Title: At2g35450 (Uncharacterized protein At2g35450) in Arabidopsis thaliana

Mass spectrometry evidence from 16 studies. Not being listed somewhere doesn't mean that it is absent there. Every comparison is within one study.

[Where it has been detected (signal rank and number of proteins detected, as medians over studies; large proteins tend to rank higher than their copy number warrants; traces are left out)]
* leaf  rank 1900 of 3200 (2 studies, 1200 to 2500)
* cultured cells  rank 2000 of 3500 (1 study)
* seedling  rank 2600 of 5700 (4 studies, 990 to 2800)
* shoot  rank 2700 of 6100 (2 studies, 2300 to 3200)
* rosette  rank 2300 of 4000 (2 studies, 1600 to 2900)
* whole plant  rank 2500 of 4600 (3 studies, 1900 to 2500)
* cell suspension culture  rank 2600 of 4800 (1 study)
* root  rank 4000 of 7300 (2 studies, 3500 to 4500)

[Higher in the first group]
* whole seedlings of Arabidopsis thaliana Col-0 grown 3 days in the dark; 24 h white light vs 0 h (etiolated): 3.2× (n=3)

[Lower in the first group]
* seedlings of Arabidopsis thaliana Col-0; 150 mM NaCl for 2 days vs untreated, in Col-0: 3.9× (n=3)